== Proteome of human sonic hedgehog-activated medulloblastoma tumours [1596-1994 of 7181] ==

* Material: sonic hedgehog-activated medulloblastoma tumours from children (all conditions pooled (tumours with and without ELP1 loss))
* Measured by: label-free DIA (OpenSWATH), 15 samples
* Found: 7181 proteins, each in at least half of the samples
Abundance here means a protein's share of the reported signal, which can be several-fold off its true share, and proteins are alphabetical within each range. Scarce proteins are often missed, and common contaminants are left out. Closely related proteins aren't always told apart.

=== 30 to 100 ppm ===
* AAAS – Aladin [Q9NRG9]
* AARS2 – Alanine--tRNA ligase, mitochondrial [Q5JTZ9]
* AARSD1 – Alanyl-tRNA editing protein Aarsd1 [Q9BTE6]
* AASDHPPT – L-aminoadipate-semialdehyde dehydrogenase-phosphopantetheinyl transferase [Q9NRN7]
* ABHD16A – Phosphatidylserine lipase ABHD16A [O95870]
* ACAD9 – Complex I assembly factor ACAD9, mitochondrial [Q9H845]
* ACBD3 – Golgi resident protein GCP60 [Q9H3P7]
* ACOT13 – Acyl-coenzyme A thioesterase 13 [Q9NPJ3]
* ACYP1 – Acylphosphatase-1 [P07311]
* ADSL – Adenylosuccinate lyase [P30566]
* ADSS2 – Adenylosuccinate synthetase isozyme 2 [P30520]
* AFM – Afamin [P43652]
* AGL – Glycogen debranching enzyme [P35573]
* AGO2 – Protein argonaute-2 [Q9UKV8]
* AIDA – Axin interactor, dorsalization-associated protein [Q96BJ3]
* ALDH16A1 – Aldehyde dehydrogenase family 16 member A1 [Q8IZ83]
* ALDH3A2 – Aldehyde dehydrogenase family 3 member A2 [P51648]
* ALDH4A1 – Delta-1-pyrroline-5-carboxylate dehydrogenase, mitochondrial [P30038]
* APC – Adenomatous polyposis coli protein [P25054]
* APOO – MICOS complex subunit MIC26 [Q9BUR5]
* APP – Amyloid-beta precursor protein [P05067]
* APPL2 – DCC-interacting protein 13-beta [Q8NEU8]
* ARHGAP17 – Rho GTPase-activating protein 17 [Q68EM7]
* ARHGAP35 – Rho GTPase-activating protein 35 [Q9NRY4]
* ARHGEF1 – Rho guanine nucleotide exchange factor 1 [Q92888]
* ARL2 – ADP-ribosylation factor-like protein 2 [P36404]
* ARPP19 – cAMP-regulated phosphoprotein 19 [P56211]
* ASPH – Aspartyl/asparaginyl beta-hydroxylase [Q12797]
* ASRGL1 – Isoaspartyl peptidase/L-asparaginase [Q7L266]
* ATOX1 – Copper transport protein ATOX1 [O00244]
* ATP1A2 – Sodium/potassium-transporting ATPase subunit alpha-2 [P50993]
* ATP5MK – ATP synthase F(0) complex subunit k, mitochondrial [Q96IX5]
* ATP6V0A1 – V-type proton ATPase 116 kDa subunit a 1 [Q93050]
* ATP6V0D1 – V-type proton ATPase subunit d 1 [P61421]
* ATP6V1H – V-type proton ATPase subunit H [Q9UI12]
* ATRX – Transcriptional regulator ATRX [P46100]
* BAG5 – BAG family molecular chaperone regulator 5 [Q9UL15]
* BCAP31 – B-cell receptor-associated protein 31 [P51572]
* BCAS2 – Pre-mRNA-splicing factor SPF27 [O75934]
* BCKDHB – 2-oxoisovalerate dehydrogenase subunit beta, mitochondrial [P21953]
* BCS1L – Mitochondrial chaperone BCS1 [Q9Y276]
* BDH2 – Dehydrogenase/reductase SDR family member 6 [Q9BUT1]
* BID – BH3-interacting domain death agonist [P55957]
* BOLA2 – BolA-like protein 2 [Q9H3K6]
* BPGM – Bisphosphoglycerate mutase [P07738]
* BPHL – Serine hydrolase BPHL [Q86WA6]
* BRD3 – Bromodomain-containing protein 3 [Q15059]
* BTF3L4 – Transcription factor BTF3 homolog 4 [Q96K17]
* C4BPA – C4b-binding protein alpha chain [P04003]
* C8orf82 – UPF0598 protein C8orf82 [Q6P1X6]
* CACNA2D2 – Voltage-dependent calcium channel subunit alpha-2/delta-2 [Q9NY47]
* CAMK2D – Calcium/calmodulin-dependent protein kinase type II subunit delta [Q13557]
* CASK – Peripheral plasma membrane protein CASK [O14936]
* CASP3 – Caspase-3 [P42574]
* CAST – Calpastatin [P20810]
* CCDC124 – Coiled-coil domain-containing protein 124 [Q96CT7]
* CDC42EP4 – Cdc42 effector protein 4 [Q9H3Q1]
* CDC73 – Parafibromin [Q6P1J9]
* CDIPT – CDP-diacylglycerol--inositol 3-phosphatidyltransferase [O14735]
* CDK11B – Cyclin-dependent kinase 11B [P21127]
* CELF2 – CUGBP Elav-like family member 2 [O95319]
* CGGBP1 – CGG triplet repeat-binding protein 1 [Q9UFW8]
* CHCHD3 – MICOS complex subunit MIC19 [Q9NX63]
* CHMP4B – Charged multivesicular body protein 4b [Q9H444]
* CHMP5 – Charged multivesicular body protein 5 [Q9NZZ3]
* CISD1 – CDGSH iron-sulfur domain-containing protein 1 [Q9NZ45]
* CKMT1A – Creatine kinase U-type, mitochondrial [P12532]
* CMTR1 – Cap-specific mRNA (nucleoside-2'-O-)-methyltransferase 1 [Q8N1G2]
* COL4A5 – Collagen alpha-5(IV) chain [P29400]
* COLEC12 – Collectin-12 [Q5KU26]
* COLGALT1 – Procollagen galactosyltransferase 1 [Q8NBJ5]
* COPS6 – COP9 signalosome complex subunit 6 [Q7L5N1]
* COPZ1 – Coatomer subunit zeta-1 [P61923]
* CPSF3 – Cleavage and polyadenylation specificity factor subunit 3 [Q9UKF6]
* CPT2 – Carnitine O-palmitoyltransferase 2, mitochondrial [P23786]
* CROCC – Rootletin [Q5TZA2]
* CRYBG3 – Very large A-kinase anchor protein [Q68DQ2]
* CSK – Tyrosine-protein kinase CSK [P41240]
* CTNNA2 – Catenin alpha-2 [P26232]
* CTPS2 – CTP synthase 2 [Q9NRF8]
* CUL1 – Cullin-1 [Q13616]
* CUL4A – Cullin-4A [Q13619]
* CUL4B – Cullin-4B [Q13620]
* CUL5 – Cullin-5 [Q93034]
* CXADR – Coxsackievirus and adenovirus receptor [P78310]
* DAD1 – Dolichyl-diphosphooligosaccharide--protein glycosyltransferase subunit DAD1 [P61803]
* DARS2 – Aspartate--tRNA ligase, mitochondrial [Q6PI48]
* DCLK2 – Serine/threonine-protein kinase DCLK2 [Q8N568]
* DCPS – m7GpppX diphosphatase [Q96C86]
* DCTN4 – Dynactin subunit 4 [Q9UJW0]
* DDX18 – ATP-dependent RNA helicase DDX18 [Q9NVP1]
* DEFA3 – Neutrophil defensin 3 [P59666]
* DENR – Density-regulated protein [O43583]
* DFFA – DNA fragmentation factor subunit alpha [O00273]
* DHX36 – ATP-dependent DNA/RNA helicase DHX36 [Q9H2U1]
* DHX38 – Pre-mRNA-splicing factor ATP-dependent RNA helicase PRP16 [Q92620]
* DIABLO – Diablo IAP-binding mitochondrial protein [Q9NR28]
* DIDO1 – Death-inducer obliterator 1 [Q9BTC0]
* DNAJC13 – DnaJ homolog subfamily C member 13 [O75165]
* DNMT3A – DNA (cytosine-5)-methyltransferase 3A [Q9Y6K1]
* DNPH1 – 5-hydroxymethyl-dUMP N-hydrolase [O43598]
* DR1 – Protein Dr1 [Q01658]
* DRG1 – Developmentally-regulated GTP-binding protein 1 [Q9Y295]
* EDF1 – Endothelial differentiation-related factor 1 [O60869]
* EIF2A – Eukaryotic translation initiation factor 2A [Q9BY44]
* EIF2AK2 – Interferon-induced, double-stranded RNA-activated protein kinase [P19525]
* EIF2B1 – Translation initiation factor eIF2B subunit alpha [Q14232]
* EIF3J – Eukaryotic translation initiation factor 3 subunit J [O75822]
* EIF3M – Eukaryotic translation initiation factor 3 subunit M [Q7L2H7]
* ELOC – Elongin-C [Q15369]
* EMC1 – ER membrane protein complex subunit 1 [Q8N766]
* EMILIN3 – EMILIN-3 [Q9NT22]
* EML4 – Echinoderm microtubule-associated protein-like 4 [Q9HC35]
* ENAH – Protein enabled homolog [Q8N8S7]
* EP400 – E1A-binding protein p400 [Q96L91]
* ERAP1 – Endoplasmic reticulum aminopeptidase 1 [Q9NZ08]
* ERGIC1 – Endoplasmic reticulum-Golgi intermediate compartment protein 1 [Q969X5]
* ESYT2 – Extended synaptotagmin-2 [A0FGR8]
* ETHE1 – Persulfide dioxygenase ETHE1, mitochondrial [O95571]
* EXOC1 – Exocyst complex component 1 [Q9NV70]
* EXOSC2 – Exosome complex component RRP4 [Q13868]
* EXOSC6 – Exosome complex component MTR3 [Q5RKV6]
* F13A1 – Coagulation factor XIII A chain [P00488]
* FAM98A – Protein FAM98A [Q8NCA5]
* FARP1 – FERM, ARHGEF and pleckstrin domain-containing protein 1 [Q9Y4F1]
* FBN2 – Fibrillin-2 [P35556]
* FDXR – NADPH:adrenodoxin oxidoreductase, mitochondrial [P22570]
* FKBP5 – Peptidyl-prolyl cis-trans isomerase FKBP5 [Q13451]
* FLII – Protein flightless-1 homolog [Q13045]
* FUBP3 – Far upstream element-binding protein 3 [Q96I24]
* GABPA – GA-binding protein alpha chain [Q06546]
* GALM – Galactose mutarotase [Q96C23]
* GATAD2A – Transcriptional repressor p66-alpha [Q86YP4]
* GBF1 – Golgi-specific brefeldin A-resistance guanine nucleotide exchange factor 1 [Q92538]
* GCDH – Glutaryl-CoA dehydrogenase, mitochondrial [Q92947]
* GEMIN5 – Gem-associated protein 5 [Q8TEQ6]
* GFM1 – Elongation factor G, mitochondrial [Q96RP9]
* GFUS – GDP-L-fucose synthase [Q13630]
* GLB1 – Beta-galactosidase [P16278]
* GMPPB – Mannose-1-phosphate guanylyltransferase catalytic subunit beta [Q9Y5P6]
* GNAL – Guanine nucleotide-binding protein G(olf) subunit alpha [P38405]
* GNS – N-acetylglucosamine-6-sulfatase [P15586]
* GOLGB1 – Golgin subfamily B member 1 [Q14789]
* GPC1 – Glypican-1 [P35052]
* GPRIN1 – G protein-regulated inducer of neurite outgrowth 1 [Q7Z2K8]
* GPX4 – Phospholipid hydroperoxide glutathione peroxidase GPX4 [P36969]
* GRWD1 – Glutamate-rich WD repeat-containing protein 1 [Q9BQ67]
* GSE1 – Genetic suppressor element 1 [Q14687]
* GTF3C5 – General transcription factor 3C polypeptide 5 [Q9Y5Q8]
* GUK1 – Guanylate kinase [Q16774]
* HAT1 – Histone acetyltransferase type B catalytic subunit [O14929]
* HDAC6 – Protein deacetylase HDAC6 [Q9UBN7]
* HDHD2 – Haloacid dehalogenase-like hydrolase domain-containing protein 2 [Q9H0R4]
* HEBP1 – Heme-binding protein 1 [Q9NRV9]
* HEBP2 – Heme-binding protein 2 [Q9Y5Z4]
* HEXA – Beta-hexosaminidase subunit alpha [P06865]
* HINT2 – Adenosine 5'-monophosphoramidase HINT2 [Q9BX68]
* HLA-DRA – HLA class II histocompatibility antigen, DR alpha chain [P01903]
* HM13 – Signal peptide peptidase [Q8TCT9]
* HMGN1 – Non-histone chromosomal protein HMG-14 [P05114]
* HOOK3 – Protein Hook homolog 3 [Q86VS8]
* HSDL1 – Inactive hydroxysteroid dehydrogenase-like protein 1 [Q3SXM5]
* HSPA12A – Heat shock 70 kDa protein 12A [O43301]
* HTT – Huntingtin [P42858]
* IGF2R – Cation-independent mannose-6-phosphate receptor [P11717]
* IGHV3-74 – Immunoglobulin heavy variable 3-74 [A0A0B4J1X5]
* IK – Protein Red [Q13123]
* ILK – Scaffold protein ILK [Q13418]
* IPO4 – Importin-4 [Q8TEX9]
* IRF2BP1 – Interferon regulatory factor 2-binding protein 1 [Q8IU81]
* ISOC2 – Isochorismatase domain-containing protein 2 [Q96AB3]
* ITIH1 – Inter-alpha-trypsin inhibitor heavy chain H1 [P19827]
* KBTBD11 – Kelch repeat and BTB domain-containing protein 11 [O94819]
* KHDRBS3 – KH domain-containing, RNA-binding, signal transduction-associated protein 3 [O75525]
* KIF1A – Kinesin-like protein KIF1A [Q12756]
* KLC4 – Kinesin light chain 4 [Q9NSK0]
* KPNA2 – Importin subunit alpha-1 [P52292]
* KPNA5 – Importin subunit alpha-6 [O15131]
* LAMA1 – Laminin subunit alpha-1 [P25391]
* LAMTOR1 – Ragulator complex protein LAMTOR1 [Q6IAA8]
* LETM1 – Mitochondrial proton/calcium exchanger protein [O95202]
* LGALS3 – Galectin-3 [P17931]
* LPP – Lipoma-preferred partner [Q93052]
* LRBA – Lipopolysaccharide-responsive and beige-like anchor protein [P50851]
* LYPLA2 – Acyl-protein thioesterase 2 [O95372]
* MAPRE2 – Microtubule-associated protein RP/EB family member 2 [Q15555]
* MAVS – Mitochondrial antiviral-signaling protein [Q7Z434]
* MCCC1 – Methylcrotonoyl-CoA carboxylase subunit alpha, mitochondrial [Q96RQ3]
* MDC1 – Mediator of DNA damage checkpoint protein 1 [Q14676]
* METAP1 – Methionine aminopeptidase 1 [P53582]
* METAP2 – Methionine aminopeptidase 2 [P50579]
* METTL13 – eEF1A lysine and N-terminal methyltransferase [Q8N6R0]
* MEX3A – RNA-binding protein MEX3A [A1L020]
* MMUT – Methylmalonyl-CoA mutase, mitochondrial [P22033]
* MRC2 – C-type mannose receptor 2 [Q9UBG0]
* MTCL2 – Microtubule cross-linking factor 2 [O94964]
* MTOR – Serine/threonine-protein kinase mTOR [P42345]
* MYBBP1A – Myb-binding protein 1A [Q9BQG0]
* MYH14 – Myosin-14 [Q7Z406]
* MYL3 – Myosin light chain 3 [P08590]
* MYO18A – Unconventional myosin-XVIIIa [Q92614]
* MYO1C – Unconventional myosin-Ic [O00159]
* NADK2 – NAD kinase 2, mitochondrial [Q4G0N4]
* NAGA – Alpha-N-acetylgalactosaminidase [P17050]
* NDRG2 – Protein NDRG2 [Q9UN36]
* NDUFA12 – NADH dehydrogenase [ubiquinone] 1 alpha subcomplex subunit 12 [Q9UI09]
* NDUFS5 – NADH dehydrogenase [ubiquinone] iron-sulfur protein 5 [O43920]
* NDUFS8 – NADH dehydrogenase [ubiquinone] iron-sulfur protein 8, mitochondrial [O00217]
* NELFB – Negative elongation factor B [Q8WX92]
* NELFE – Negative elongation factor E [P18615]
* NFIA – Nuclear factor 1 A-type [Q12857]
* NFIX – Nuclear factor 1 X-type [Q14938]
* NGFR – Tumor necrosis factor receptor superfamily member 16 [P08138]
* NHERF1 – Na(+)/H(+) exchange regulatory cofactor NHE-RF1 [O14745]
* NIBAN2 – Protein Niban 2 [Q96TA1]
* NLN – Neurolysin, mitochondrial [Q9BYT8]
* NOVA2 – RNA-binding protein Nova-2 [Q9UNW9]
* NPLOC4 – Nuclear protein localization protein 4 homolog [Q8TAT6]
* NT5DC2 – 5'-nucleotidase domain-containing protein 2 [Q9H857]
* NUBP2 – Cytosolic Fe-S cluster assembly factor NUBP2 [Q9Y5Y2]
* NUDCD1 – NudC domain-containing protein 1 [Q96RS6]
* NUP107 – Nuclear pore complex protein Nup107 [P57740]
* NUP54 – Nucleoporin p54 [Q7Z3B4]
* NUP85 – Nuclear pore complex protein Nup85 [Q9BW27]
* NUP88 – Nuclear pore complex protein Nup88 [Q99567]
* OCIAD1 – OCIA domain-containing protein 1 [Q9NX40]
* OSBP – Oxysterol-binding protein 1 [P22059]
* OSGEP – tRNA N6-adenosine threonylcarbamoyltransferase [Q9NPF4]
* PCOLCE – Procollagen C-endopeptidase enhancer 1 [Q15113]
* PDLIM5 – PDZ and LIM domain protein 5 [Q96HC4]
* PDPR – Pyruvate dehydrogenase phosphatase regulatory subunit, mitochondrial [Q8NCN5]
* PFDN1 – Prefoldin subunit 1 [O60925]
* PGK2 – Phosphoglycerate kinase 2 [P07205]
* PGM3 – Phosphoacetylglucosamine mutase [O95394]
* PHPT1 – 14 kDa phosphohistidine phosphatase [Q9NRX4]
* PITRM1 – Presequence protease, mitochondrial [Q5JRX3]
* PLOD1 – Procollagen-lysine,2-oxoglutarate 5-dioxygenase 1 [Q02809]
* PLPBP – Pyridoxal phosphate homeostasis protein [O94903]
* PLRG1 – Pleiotropic regulator 1 [O43660]
* PMPCA – Mitochondrial-processing peptidase subunit alpha [Q10713]
* PNKP – Bifunctional polynucleotide phosphatase/kinase [Q96T60]
* PNPT1 – Polyribonucleotide nucleotidyltransferase 1, mitochondrial [Q8TCS8]
* PPID – Peptidyl-prolyl cis-trans isomerase D [Q08752]
* PPIH – Peptidyl-prolyl cis-trans isomerase H [O43447]
* PPIL1 – Peptidyl-prolyl cis-trans isomerase-like 1 [Q9Y3C6]
* PPM1A – Protein phosphatase 1A [P35813]
* PPP1CA – Serine/threonine-protein phosphatase PP1-alpha catalytic subunit [P62136]
* PPP1R12A – Protein phosphatase 1 regulatory subunit 12A [O14974]
* PPP1R8 – Nuclear inhibitor of protein phosphatase 1 [Q12972]
* PPP2R5E – Serine/threonine-protein phosphatase 2A 56 kDa regulatory subunit epsilon isoform [Q16537]
* PPP3CA – Protein phosphatase 3 catalytic subunit alpha [Q08209]
* PPP4C – Serine/threonine-protein phosphatase 4 catalytic subunit [P60510]
* PQBP1 – Polyglutamine-binding protein 1 [O60828]
* PRP4K – Serine/threonine-protein kinase PRP4 homolog [Q13523]
* PRPH – Peripherin [P41219]
* PRPS1 – Ribose-phosphate pyrophosphokinase 1 [P60891]
* PRRC2A – Protein PRRC2A [P48634]
* PSMD5 – 26S proteasome non-ATPase regulatory subunit 5 [Q16401]
* PTGR1 – Prostaglandin reductase 1 [Q14914]
* PUM1 – Pumilio homolog 1 [Q14671]
* PURB – Transcriptional regulator protein Pur-beta [Q96QR8]
* PYGM – Glycogen phosphorylase, muscle form [P11217]
* QKI – KH domain-containing RNA-binding protein QKI [Q96PU8]
* QNG1 – Queuosine 5'-phosphate N-glycosylase/hydrolase [Q5T6V5]
* QTRT1 – Queuine tRNA-ribosyltransferase catalytic subunit 1 [Q9BXR0]
* RAB11A – Ras-related protein Rab-11A [P62491]
* RAB21 – Ras-related protein Rab-21 [Q9UL25]
* RAB27A – Ras-related protein Rab-27A [P51159]
* RABL3 – Rab-like protein 3 [Q5HYI8]
* RABL6 – Rab-like protein 6 [Q3YEC7]
* RAD23A – UV excision repair protein RAD23 homolog A [P54725]
* RALYL – RNA-binding Raly-like protein [Q86SE5]
* RANBP3 – Ran-binding protein 3 [Q9H6Z4]
* RAP1B – Ras-related protein Rap-1b [P61224]
* RASA1 – Ras GTPase-activating protein 1 [P20936]
* RBM12B – RNA-binding protein 12B [Q8IXT5]
* RBM15 – RNA-binding protein 15 [Q96T37]
* RBM26 – RNA-binding protein 26 [Q5T8P6]
* RCOR2 – REST corepressor 2 [Q8IZ40]
* RDH11 – Retinol dehydrogenase 11 [Q8TC12]
* RELA – Transcription factor p65 [Q04206]
* RFC2 – Replication factor C subunit 2 [P35250]
* RFC4 – Replication factor C subunit 4 [P35249]
* RIC8A – Chaperone Ric-8A [Q9NPQ8]
* RIOX2 – Ribosomal oxygenase 2 [Q8IUF8]
* RNF40 – E3 ubiquitin-protein ligase BRE1B [O75150]
* RPL17 – Large ribosomal subunit protein uL22 [P18621]
* RPL27A – Large ribosomal subunit protein uL15 [P46776]
* RPL3 – Large ribosomal subunit protein uL3 [P39023]
* RPL38 – Large ribosomal subunit protein eL38 [P63173]
* RPL5 – Large ribosomal subunit protein uL18 [P46777]
* RPL7A – Large ribosomal subunit protein eL8 [P62424]
* RPRD1A – Regulation of nuclear pre-mRNA domain-containing protein 1A [Q96P16]
* RPRD2 – Regulation of nuclear pre-mRNA domain-containing protein 2 [Q5VT52]
* RPS11 – Small ribosomal subunit protein uS17 [P62280]
* RPS15 – Small ribosomal subunit protein uS19 [P62841]
* RPS25 – Small ribosomal subunit protein eS25 [P62851]
* RPS27A – Ubiquitin-ribosomal protein eS31 fusion protein [P62979]
* RTCA – RNA 3'-terminal phosphate cyclase [O00442]
* SACM1L – Phosphatidylinositol-3-phosphatase SAC1 [Q9NTJ5]
* SAFB2 – Scaffold attachment factor B2 [Q14151]
* SCYL1 – N-terminal kinase-like protein [Q96KG9]
* SEC24D – Protein transport protein Sec24D [O94855]
* SEH1L – Nucleoporin SEH1 [Q96EE3]
* SELENOH – Selenoprotein H [Q8IZQ5]
* SEPTIN10 – Septin-10 [Q9P0V9]
* SERPINF2 – Alpha-2-antiplasmin [P08697]
* SF3B5 – Splicing factor 3B subunit 5 [Q9BWJ5]
* SF3B6 – Splicing factor 3B subunit 6 [Q9Y3B4]
* SGPL1 – Sphingosine-1-phosphate lyase 1 [O95470]
* SH3GL1 – Endophilin-A2 [Q99961]
* SH3GLB1 – Endophilin-B1 [Q9Y371]
* SHTN1 – Shootin-1 [A0MZ66]
* SKIC3 – Superkiller complex protein 3 [Q6PGP7]
* SKIC8 – Superkiller complex protein 8 [Q9GZS3]
* SLC25A18 – Mitochondrial glutamate carrier 2 [Q9H1K4]
* SLC25A24 – Mitochondrial adenyl nucleotide antiporter SLC25A24 [Q6NUK1]
* SLC2A1 – Solute carrier family 2, facilitated glucose transporter member 1 [P11166]
* SLIRP – SRA stem-loop-interacting RNA-binding protein, mitochondrial [Q9GZT3]
* SMC2 – Structural maintenance of chromosomes protein 2 [O95347]
* SMC4 – Structural maintenance of chromosomes protein 4 [Q9NTJ3]
* SNX1 – Sorting nexin-1 [Q13596]
* SNX3 – Sorting nexin-3 [O60493]
* SNX6 – Sorting nexin-6 [Q9UNH7]
* SOD2 – Superoxide dismutase [Mn], mitochondrial [P04179]
* SRGAP2 – SLIT-ROBO Rho GTPase-activating protein 2 [O75044]
* SRP54 – Signal recognition particle subunit SRP54 [P61011]
* SRPRB – Signal recognition particle receptor subunit beta [Q9Y5M8]
* SRRM1 – Serine/arginine repetitive matrix protein 1 [Q8IYB3]
* SRSF4 – Serine/arginine-rich splicing factor 4 [Q08170]
* STAG2 – Cohesin subunit SA-2 [Q8N3U4]
* STAT3 – Signal transducer and activator of transcription 3 [P40763]
* STRN – Striatin [O43815]
* STX12 – Syntaxin-12 [Q86Y82]
* SVIL – Supervillin [O95425]
* TBC1D15 – TBC1 domain family member 15 [Q8TC07]
* TBC1D24 – TBC1 domain family member 24 [Q9ULP9]
* TBCC – Tubulin-specific chaperone C [Q15814]
* TBCD – Tubulin-specific chaperone D [Q9BTW9]
* TBL1XR1 – F-box-like/WD repeat-containing protein TBL1XR1 [Q9BZK7]
* TECR – Very-long-chain enoyl-CoA reductase [Q9NZ01]
* TFAM – Transcription factor A, mitochondrial [Q00059]
* TFCP2 – Alpha-globin transcription factor CP2 [Q12800]
* THNSL1 – Threonine synthase-like 1 [Q8IYQ7]
* THOC1 – THO complex subunit 1 [Q96FV9]
* THOC2 – THO complex subunit 2 [Q8NI27]
* THOC6 – THO complex subunit 6 [Q86W42]
* THUMPD1 – THUMP domain-containing protein 1 [Q9NXG2]
* THY1 – Thy-1 membrane glycoprotein [P04216]
* TIA1 – Cytotoxic granule associated RNA binding protein TIA1 [P31483]
* TIAL1 – Nucleolysin TIAR [Q01085]
* TIMM50 – Mitochondrial import inner membrane translocase subunit TIM50 [Q3ZCQ8]
* TIMM8A – Mitochondrial import inner membrane translocase subunit Tim8 A [O60220]
* TLN2 – Talin-2 [Q9Y4G6]
* TM9SF2 – Transmembrane 9 superfamily member 2 [Q99805]
* TMOD3 – Tropomodulin-3 [Q9NYL9]
* TNC – Tenascin [P24821]
* TNPO2 – Transportin-2 [O14787]
* TNPO3 – Transportin-3 [Q9Y5L0]
* TOLLIP – Toll-interacting protein [Q9H0E2]
* TOP2A – DNA topoisomerase 2-alpha [P11388]
* TOR1AIP1 – Torsin-1A-interacting protein 1 [Q5JTV8]
* TRIM2 – Tripartite motif-containing protein 2 [Q9C040]
* TRIO – Triple functional domain protein [O75962]
* TRMT10C – tRNA methyltransferase 10 homolog C [Q7L0Y3]
* TSFM – Elongation factor Ts, mitochondrial [P43897]
* TSPO – Translocator protein [P30536]
* TTN – Titin [Q8WZ42]
* TUBGCP2 – Gamma-tubulin complex component 2 [Q9BSJ2]
* TXNDC12 – Thioredoxin domain-containing protein 12 [O95881]
* TYMP – Thymidine phosphorylase [P19971]
* UBE2V1 – Ubiquitin-conjugating enzyme E2 variant 1 [Q13404]
* UBE4A – Ubiquitin conjugation factor E4 A [Q14139]
* UBFD1 – Ubiquitin domain-containing protein UBFD1 [O14562]
* UBQLN2 – Ubiquilin-2 [Q9UHD9]
* UBR7 – Putative E3 ubiquitin-protein ligase UBR7 [Q8N806]
* UCHL3 – Ubiquitin carboxyl-terminal hydrolase isozyme L3 [P15374]
* UEVLD – Ubiquitin-conjugating enzyme E2 variant 3 [Q8IX04]
* UFD1 – Ubiquitin recognition factor in ER-associated degradation protein 1 [Q92890]
* UFL1 – E3 UFM1-protein ligase 1 [O94874]
* UHRF1 – E3 ubiquitin-protein ligase UHRF1 [Q96T88]
* UQCRFS1 – Cytochrome b-c1 complex subunit Rieske, mitochondrial [P47985]
* USP47 – Ubiquitin carboxyl-terminal hydrolase 47 [Q96K76]
* VAPB – Vesicle-associated membrane protein-associated protein B/C [O95292]
* VAT1L – Synaptic vesicle membrane protein VAT-1 homolog-like [Q9HCJ6]
* VPS13C – Intermembrane lipid transfer protein VPS13C [Q709C8]
* VPS28 – Vacuolar protein sorting-associated protein 28 homolog [Q9UK41]
* VPS4A – Vacuolar protein sorting-associated protein 4A [Q9UN37]
* VPS4B – Vacuolar protein sorting-associated protein 4B [O75351]
* VTA1 – Vacuolar protein sorting-associated protein VTA1 homolog [Q9NP79]
* WASHC5 – WASH complex subunit 5 [Q12768]
* WDR12 – Ribosome biogenesis protein WDR12 [Q9GZL7]
* WDR18 – WD repeat-containing protein 18 [Q9BV38]
* WDR48 – WD repeat-containing protein 48 [Q8TAF3]
* WDR82 – WD repeat-containing protein 82 [Q6UXN9]
* XPNPEP3 – Xaa-Pro aminopeptidase 3 [Q9NQH7]
* YBX3 – Y-box-binding protein 3 [P16989]
* ZCCHC8 – Zinc finger CCHC domain-containing protein 8 [Q6NZY4]
* ZRANB2 – Zinc finger Ran-binding domain-containing protein 2 [O95218]